== Homo sapiens CD70 CD70 antigen ==

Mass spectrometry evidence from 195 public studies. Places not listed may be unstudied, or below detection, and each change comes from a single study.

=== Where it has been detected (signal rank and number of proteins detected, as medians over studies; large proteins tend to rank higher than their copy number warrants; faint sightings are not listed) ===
- glioma stem cells | #300 of 7000 (3 studies, 160 to 4500)
- LP-1 cells | #570 of 8100 (1 study)
- SeAx cells | #410 of 3500 (1 study)
- glioblastoma stem cells | #440 of 2900 (2 studies, 230 to 650)
- RCC4 cells | #890 of 6300 (1 study)
- U251 cells | #830 of 5400 (3 studies, 430 to 2100)
- SiHa cells (Homo sapiens with Human papillomavirus type 16) | #770 of 3900 (1 study)
- Hs 766T cells | #660 of 2700 (1 study)
- 786-O cells | #620 of 1900 (2 studies, 450 to 800)
- OSU-CLL cells | #420 of 840 (1 study)
- BT40 cells | #1100 of 4600 (1 study)
- AMO-1 cells | #1000 of 3900 (2 studies, 340 to 1700)
- SK-OV-3 cells | #1100 of 4400 (4 studies, 230 to 1700)
- enteroids | #1400 of 6300 (1 study)
- SKOV3-IP1 cells | #1400 of 6300 (1 study)
- T cells | #1200 of 4400 (3 studies, 1100 to 1900)
- Caki-1 cells | #860 of 2200 (3 studies, 750 to 1100)
- SD-1 cells | #1500 of 5700 (1 study)
- JeKo-1 cells | #1500 of 5500 (1 study)
- CD8+ CAR-T cells | #1600 of 6400 (1 study)
- U-87 MG cells | #1800 of 7400 (3 studies, 1000 to 2800)
- OPM-2 cells | #1900 of 8100 (1 study)
- SKM-1 cells | #1700 of 6000 (1 study)
- C1R cells | #1100 of 2200 (1 study)
- A-498 cells | #1600 of 5300 (2 studies, 500 to 2800)
- LPS141 cells | #2100 of 8200 (1 study)
- SIG-M5 cells | #1800 of 5800 (1 study)
- SiHa cells | #890 of 1400 (1 study)
- colon organoids | #2000 of 6800 (1 study)
- astrocytes | #1900 of 5600 (1 study)
- RPMI-8226 cells | #2000 of 6200 (2 studies, 870 to 3100)
- HUVEC-CS cells | #2000 of 5900 (1 study)
- CD8+ T cell clones | #1400 of 2800 (1 study)
- QH cells | #1600 of 3500 (1 study)
- lymphoblastoid cells | #1600 of 3600 (2 studies, 1500 to 1700)
- OCI-AML2 cells | #2000 of 5200 (2 studies, 1200 to 2700)
- Panc-1 cells | #2200 of 6600 (5 studies, 1800 to 3800)
- 3D bone model | #1600 of 3300 (1 study)
- A375R cells | #2100 of 5600 (1 study)
- trophectoderm-like cells | #2700 of 8600 (1 study)
- THP-1 cells | #2100 of 5100 (11 studies, middle half 1700 to 2700)
- HMy2.C1R cells | #2600 of 7700 (1 study)
- Caki-2 cells | #1700 of 3300 (1 study)
- SaOS-2 cells | #2400 of 7000 (1 study)
- MV4-11 cells | #2300 of 6000 (3 studies, 1100 to 3200)
- PEO1 cells | #2500 of 6300 (1 study)
- H460 cells | #1700 of 3000 (1 study)
- GAMG cells | #2700 of 7000 (2 studies, 2400 to 3100)
- podocytes | #1600 of 2400 (1 study)
- NCI-H1975 cells | #2500 of 5500 (2 studies, 2100 to 2900)
- lymphoma cell lines | #3300 of 9100 (1 study)
- MKN45 cells | #1700 of 2400 (1 study)
- pancreatic stellate cells | #2200 of 4200 (1 study)
- DKFZ-BT40 cells | #2600 of 5600 (1 study)
- A375 cells | #2700 of 6000 (10 studies, middle half 2600 to 3100)
- DKFZ-BT66 cells | #2600 of 5700 (1 study)
- Ramos cells | #2900 of 6700 (2 studies, 2100 to 3700)
- THP-1 cells (Homo sapiens with Semliki Forest virus) | #2500 of 4900 (1 study)
- THP-1 macrophages | #2700 of 5500 (3 studies, 880 to 3600)
- U2OS cells | #3000 of 6700 (6 studies, 1200 to 5600)
- CaOV3 cells | #2700 of 5000 (1 study)
- HK-2 cells (Homo sapiens with Severe acute respiratory syndrome coronavirus 2) | #2500 of 4300 (1 study)
- monocyte-derived macrophages | #3100 of 6200 (2 studies, 2600 to 3500)
- OCI-AML3 cells | #2800 of 5100 (2 studies, 2600 to 2900)
- H1299 cells | #3400 of 7500 (2 studies, 3300 to 3600)
- intestinal epithelial cell monolayers | #2900 of 5500 (1 study)
- BT-549 cells | #2900 of 5400 (2 studies, 1000 to 4800)
- OCI-AML5 cells | #3100 of 5900 (1 study)
- OVCAR-8 cells | #3200 of 6000 (1 study)
- A549-ACE2 cells (Homo sapiens with Severe acute respiratory syndrome coronavirus 2) | #2900 of 4800 (1 study)
- DU145 cells | #3200 of 6000 (1 study)
- A549-ACE2 cells (Homo sapiens with Severe acute respiratory syndrome-related coronavirus) | #2900 of 4800 (1 study)
- ML-2 cells | #3200 of 5800 (1 study)
- A549 cells | #3600 of 7500 (7 studies, 3100 to 5200)
- JHOC-5 cells | #3500 of 6900 (2 studies, 3300 to 3600)
- MM.1S cells | #3100 of 5400 (3 studies, 2400 to 3200)
- UT-7 cells | #3300 of 5900 (1 study)
- HAP1 cells | #3600 of 7100 (8 studies, middle half 2900 to 4200)
- astrocytes (Homo sapiens with Severe acute respiratory syndrome coronavirus 2) | #3200 of 5600 (1 study)
- SNU-387 cells | #3500 of 6300 (2 studies, 1800 to 5100)
- KMS-34 cells | #3000 of 4700 (1 study)
- HT-1080 cells | #4200 of 8200 (3 studies, 3300 to 5100)
- MCF10A cells | #4000 of 7400 (3 studies, 2400 to 4200)
- proximal tubular epithelial cells | #3700 of 6400 (1 study)
- MOLM-13 cells | #4100 of 7600 (2 studies, 2200 to 6000)
- CD4+ T cells | #4200 of 7700 (2 studies, 3000 to 5300)
- astrocytes (Homo sapiens with Human immunodeficiency virus 1 with Severe acute respiratory syndrome coronavirus 2) | #3600 of 5600 (1 study)
- SW480 cells | #4000 of 6900 (3 studies, 2700 to 4100)
- skin tumor | #3900 of 6500 (1 study)
- EOL-1 cells | #3800 of 5900 (1 study)
- NB4 cells | #3900 of 6000 (1 study)
- low-grade serous ovarian carcinoma cell lines | #3800 of 5500 (1 study)
- HaCaT cells | #5400 of 9000 (2 studies, 4300 to 6500)
- PC-3 cells | #5200 of 8300 (2 studies, 4300 to 6200)
- glioblastoma cells | #4900 of 7200 (1 study)
- HMC3 cells | #5200 of 8200 (1 study)
- JJN-3 cells | #5800 of 8400 (1 study)

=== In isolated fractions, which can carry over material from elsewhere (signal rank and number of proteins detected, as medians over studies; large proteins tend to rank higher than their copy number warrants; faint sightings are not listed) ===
- EBV B lymphoblastoid cells, cell surface | #22 of 2700 (1 study)
- AMO-1 cells, cell surface | #22 of 2600 (3 studies, 12 to 42)
- MT-2 cells, extracellular vesicles (Homo sapiens with human T-lymphotropic virus 1) | #14 of 570 (1 study)
- C91/PL cells, virions (Homo sapiens with Human T-lymphotropic virus 1) | #37 of 2100 (1 study)
- myeloma cell lines, cell surface | #32 of 850 (1 study)
- PANC-1 cells, cell surface | #42 of 1400 (1 study)
- ARH-77 cells, cell surface | #57 of 2500 (1 study)
- glioblastoma cells, mitochondria-associated membranes | #150 of 7500 (1 study)
- A549 cells, early endosomes (Homo sapiens with Influenza A virus) | #170 of 7400 (1 study)
- OVCAR-8 cells, cell surface | #80 of 1300 (1 study)
- A549 cells, late endosomes (Homo sapiens with Influenza A virus) | #190 of 7200 (1 study)
- REH cells, cell surface | #120 of 2300 (1 study)
- glioma cells, extracellular vesicles | #82 of 980 (1 study)
- 786-O cells, extracellular vesicles | #69 of 690 (1 study)
- BEL-1 cells, cell surface | #140 of 2300 (1 study)
- B-ALL cell lines, cell surface | #86 of 750 (1 study)
- L363 cells, cell surface | #170 of 3000 (1 study)
- SEM cells, cell surface | #210 of 2400 (1 study)
- KOPN-8 cells, cell surface | #200 of 2100 (1 study)
- P493-6 cells, membranes | #250 of 2700 (1 study)
- HUVEC, extracellular vesicles (Homo sapiens with Zika virus) | #180 of 660 (1 study)
- RS4;11 cells, cell surface | #430 of 2600 (1 study)
- RPMI 8226 cells, cell surface | #410 of 2400 (1 study)
- PANC-1 cells, culture medium | #390 of 2000 (2 studies, 140 to 640)
- SiHa cells, cytoplasm | #480 of 2200 (1 study)
- MM.1S cells, cell surface | #560 of 2900 (1 study)
- PANC-1 cells, extracellular vesicles | #740 of 2500 (1 study)
- U2OS cells, mitochondrial membranes | #940 of 3600 (1 study)

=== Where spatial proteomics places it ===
- plasma membrane | U2OS cells, THP-1 cells

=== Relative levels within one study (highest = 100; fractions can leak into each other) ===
- kidney cancer cell lines 100, central nervous system cancer cell lines 24, ovary cancer cell lines 16, haematopoietic and lymphoid cancer cell lines 10, down to endometrium cancer cell lines 4
- MDA-MB-157 cells 100, SUM149PT cells 17, HCC38 cells 17, HCC1143 cells 14, down to HCC1419 cells 10
- BT-549 cells 100, HCC1937 cells 17, SUM185PE cells 12, MDA-MB-231 cells 10, down to MDA-MB-468 cells 7
- A-498 cells 100, Caki-1 cells 25, Caki-2 cells 11, ACHN cells 3
- EBV B lymphoblastoid cells cell surface 100, REH cells cell surface 22, BEL-1 cells cell surface 13, SEM cells cell surface 10, down to SUP-B15 cells cell surface 1
- SD-1 cells 100, SKM-1 cells 84, SIG-M5 cells 76, MOLM-13 cells 54, down to KG-1 cells 3
- G-361 cells 100, SK-MEL-3 cells 78, SH-4 cells 61, A375 cells 34, down to RPMI-7951 cells 1
- TALL-104 cells 100, CCRF-SB cells 99, COG-LL-356h cells 90, TANOUE cells 69, down to NALM-6 cells 6
- HLF cells 100, HLE cells 98, SNU-387 cells 13, PH5CH hepatocytes 9, down to PLC/PRF/5 cells 5
- LPS141 cells 100, NCI-H1975 cells 60, SK-MEL-2 cells 8
- U266 cells extracellular vesicles 100, MM.1S cells extracellular vesicles 32, H929 cells extracellular vesicles 3
- HLF cells 100, HLE cells 98, SNU-387 cells 13, PH5CH cells 9, down to PH5CH-LTm cells 3
- GIN31 cells 100, GIN8 cells 55, GIN28 cells 41
- SK-OV-3 cells 100, CaOV3 cells 6, JHOC-5 cells 4
- NOMO-1 cells 100
- BT-549 cells 100, MCF10A cells 3, MDA-MB-231 cells 2

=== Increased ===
- human A375 melanoma cells; auranofin vs untreated control: 1.9-fold (n=3)
- human A375 melanoma cells; gemcitabine (20 nM, 24 h) vs untreated: 1.9-fold (n=3)
- human A375 melanoma cells; riboflavin-deficient vs 1 µM riboflavin medium, 144 h: 2.5-fold (n=5)
- BRAF-inhibitor-resistant human A375R melanoma cells selected with PLX4032 vs human A375 melanoma cells; BRAF-inhibitor-resistant A375R vs parental A375, both DMSO-treated: 2.4-fold (n=4)
- human A549 lung adenocarcinoma cells; bleomycin (60 ug/mL, 72 h) vs DMSO control: 1.9-fold (n=5)
- human A549 lung carcinoma cells; cisplatin vs dimethylformamide vehicle: 4-fold (n=5)
- human BT-549 breast cancer cells vs human MCF-10A breast epithelial cells; BT-549 triple-negative breast cancer cells vs non-tumorigenic MCF-10A cells: 28-fold (n=9)
- cultured human cancer cells carrying mutant p53 R273H; p53 and p62 double knockdown vs control shRNA: 1.8-fold (n=2)
- cultured human cells (FamC set); Torin plus ATR inhibitor vs Torin alone: 1.4-fold (n=4)
- human Hap1 cells; chloroquine vs untreated: 2.2-fold (n=2)
- human HEK293T cells; chronic heat stress 39 °C for 4 days vs 37 °C, wild type: 2.9-fold (n=3)
- human HEK293T cells; chronic heat stress 39 °C for 4 days vs 37 °C, Hsp90α knockout: 5.7-fold (n=3)
- human HEK293T cells; chronic heat stress 39 °C for 1 day vs 37 °C, Hsp90β knockout: 2.5-fold (n=3)
- human HEK293T cells; chronic heat stress 39 °C for 4 days vs 37 °C, Hsp90β knockout: 4.7-fold (n=3)
- human HMC3 microglial cells; Torin2 (24 h) vs DMSO: 1.7-fold (n=3)
- human HT-1080 fibrosarcoma cells; miR-940 overexpression vs control pre-miR transfection: 1.5-fold (n=4)
- human HT-1080 cells; PSTK knockout vs wild type: 1.6-fold (n=5)
- human HT-1080 cells; PSTK knockout vs wild type, both treated with BSO: 1.7-fold (n=5)
- small extracellular vesicles from the supernatant of human iPSC-derived astrocytes; TNFα and IL-1β stimulation (7 days) vs unstimulated: quantified only in TNFα+IL-1β D7 (n=5)
- small extracellular vesicles from the supernatant of human iPSC-derived astrocytes; TNFα and IL-1β stimulation (14 days) vs unstimulated: quantified only in TNFα+IL-1β D14 (n=5)
- human iPSC-derived macrophages (KOLF2 line) differentiated in culture; LPS (24 h) vs unstimulated: 2.4-fold (n=3)
- membrane proteins from human lung adenocarcinoma cell lines; CL1-5 cell line vs CL1-0 cell line: quantified only in CL1-5 (n=3)
- human MOLM-14 acute myeloid leukemia cells; 100 nM crenolanib vs DMSO control: 1.4-fold (n=3)
- human OCI-AML3 acute myeloid leukemia cells with doxycycline-induced sgRNA expression; ALAS1 sgRNA vs scrambled sgRNA, 6 days after doxycycline: 1.5-fold (n=4)
- in vitro stimulated primary human T cells; chronic vs acute stimulation at day 6: 2.5-fold (n=3)
- in vitro stimulated primary human T cells; chronic vs acute stimulation at day 8: 8.4-fold (n=3)
- PMA-differentiated human THP-1 cells expressing dCas9-KRAB (CRISPRi); LPS (100 ng/ml, 8 h) vs unstimulated: 3.3-fold (n=6)
- human THP-1 monocytic cells; 40 nM bis-HTE-dd-cGAMP for 18 h vs untreated: 1.6-fold (n=4)
- PMA-differentiated human THP-1 macrophages; LPS + IFNγ (48 h) vs PBS control: 20-fold (n=4)
- human U251 glioblastoma cells; 10 µM ALGERNON (72 h) vs untreated: 1.5-fold (n=3)
- human U2OS osteosarcoma cells; Nutlin-3a (24 h) vs DMSO, in parental cells: 2.1-fold (n=10)

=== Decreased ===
- primary human brain astrocytes cultured from healthy cortical tissue; SARS-CoV-2 infection vs mock: 3-fold (n=3)
- primary human brain astrocytes cultured from healthy cortical tissue; HIV-1 and SARS-CoV-2 co-infection vs mock: 4.4-fold (n=3)
- human Caki-1 clear cell renal carcinoma cells; ERRα shRNA knockdown vs control shRNA: 2.6-fold (n=3)
- human clear cell renal cell carcinoma (ccRCC) cell line cells; STBD1 siRNA knockdown vs control siRNA: 1.8-fold (n=3)
- human DU145 prostate cancer cells; GC7 vs untreated: 1.6-fold (n=3)
- patient-derived GNS166 glioma stem cells cultured as adherent neural stem cell cultures; 5 µM FRB44 vs untreated: 2.5-fold (n=4)
- patient-derived GNS166 glioma stem cells cultured as adherent neural stem cell cultures; 5 µM FRB56 vs untreated: 2.8-fold (n=4)
- human HAP1 cells; NAA35 knockout vs wild type: quantified only in wild type (n=4)
- human MDA-MB-231 breast cancer cells vs human MCF-10A breast epithelial cells; MDA-MB-231 triple-negative breast cancer cells vs non-tumorigenic MCF-10A cells: 1.6-fold (n=9)
- human OCI-Ly18 diffuse large B cell lymphoma cells; EZH2 inhibitor vs DMSO: 2-fold (n=4)
- human OCI-Ly18 diffuse large B cell lymphoma cells; DOT1L inhibitor plus EZH2 inhibitor vs DMSO: 1.7-fold (n=4)
- PMA-differentiated human THP-1 macrophages vs human THP-1 cells; PMA-differentiated M0 macrophages vs undifferentiated THP-1 monocytes: 3.7-fold (n=3)
- human naive pluripotent stem cells differentiated in 2D culture toward trophectoderm; 2% DMSO vs N2B27 medium without DMSO: 2.6-fold
- human UM-Chor1 chordoma cells expressing Cas9; TBXT-inhibiting DARPin D4 vs control DARPin E3_5, both with non-targeting sgRNA: 1.8-fold (n=3)
- human UM-Chor1 chordoma cells expressing Cas9; TBXT-inhibiting DARPin D4 vs control DARPin E3_5, both with IGFBP3 knockout: 2.1-fold (n=3)

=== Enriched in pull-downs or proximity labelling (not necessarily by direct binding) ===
- surface-biotinylated proteins from immortalized human astrocyte cell line; biotin-labelled surface pull-down vs no-biotin control: quantified only in Astro biotin (n=3)
- acyl-biotin exchange pull-downs from human umbilical vein endothelial cells (HUVEC); hydroxylamine-treated vs no-hydroxylamine control, oleic acid-treated cells: quantified only in OA +HA (n=2)
- streptavidin pull-downs from patient-derived glioblastoma culture U3047MG; endocytosed biotinylated capture vs control capture, hypoxia: quantified only in Endocytosed hypoxia (n=3)
- streptavidin pull-downs from human U87MG glioma cells; surface-biotinylated capture vs control capture, normoxia: 100-fold (n=3)
- streptavidin pull-downs from human U87MG glioma cells; surface-biotinylated capture vs control capture, hypoxia: quantified only in Surface hypoxia (n=3)
- streptavidin pull-downs from human U87MG glioma cells; endocytosed biotinylated capture vs control capture, normoxia: 45-fold (n=3)
- streptavidin pull-downs from human U87MG glioma cells; endocytosed biotinylated capture vs control capture, hypoxia: quantified only in Endocytosed hypoxia (n=3)
- anti-Cav-1 pull-downs from human XG-21 myeloma cells vs anti-IgG isotype control pull-downs from human XG-21 myeloma cells; Cav-1 pull-down vs IgG isotype control pull-down: 3.8-fold (n=5)

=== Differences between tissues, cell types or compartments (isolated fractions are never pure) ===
- Homo sapiens; HLE cells vs PH5CH hepatocytes: 11-fold higher (n=3)
- Homo sapiens; KURAMOCHI vs CAOV3 cells: quantified only in CAOV3 (n=6)
- Homo sapiens cell surface; RS4;11 B-ALL cells vs EBV B lymphoblastoid cells: 25-fold lower (n=3)

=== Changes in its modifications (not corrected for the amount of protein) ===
- S6 phosphorylation (P32970): human U251 glioblastoma cells; 10 µM ALGERNON (72 h) vs untreated: 1.8-fold higher (n=4)
- S9 phosphorylation (P32970): human U251 glioblastoma cells; 10 µM ALGERNON (72 h) vs untreated: 1.7-fold higher (n=4)